**PC 20:4_22:4**

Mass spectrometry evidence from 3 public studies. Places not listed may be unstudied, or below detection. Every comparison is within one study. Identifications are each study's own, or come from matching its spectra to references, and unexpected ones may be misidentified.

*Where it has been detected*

lung airways (Mus musculus); 1 study
liver (Mus musculus); 1 study

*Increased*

house dust mite sensitization vs saline, filtered air — microdissected lung airways of adult female BALB/c mice — 2× (n=8)

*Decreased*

lauric acid-rich diet vs normal chow, both with vehicle — plasma of female mice with experimental autoimmune encephalomyelitis — 2.5× (n=9)